# Akkermansia muciniphila Aspartyl/glutamyl-tRNA(Asn/Gln) amidotransferase subunit B (gatB)

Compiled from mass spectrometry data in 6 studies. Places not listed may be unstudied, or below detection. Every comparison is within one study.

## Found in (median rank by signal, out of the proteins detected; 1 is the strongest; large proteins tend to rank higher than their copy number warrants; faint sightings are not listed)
• cultured cells: rank 500 of 1400 (4 studies, 310 to 640)
• feces (Mus musculus with Bacteroides caecimuris with Akkermansia muciniphila): rank 1200 of 3900 (1 study)

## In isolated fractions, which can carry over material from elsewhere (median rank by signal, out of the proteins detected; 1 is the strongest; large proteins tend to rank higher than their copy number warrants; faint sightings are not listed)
• cultured cells, EV-free supernatant: rank 220 of 1000 (1 study)

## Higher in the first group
• feces of gnotobiotic mice colonized with Bacteroides caecimuris; added Akkermansia muciniphila vs Bacteroides caecimuris alone, in control mice: quantified only in wild type, +Akkermansia (n=6)

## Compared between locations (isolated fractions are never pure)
• secreted fractions of Akkermansia muciniphila culture medium; extracellular vesicles vs EV-free supernatant: 10x lower (n=3)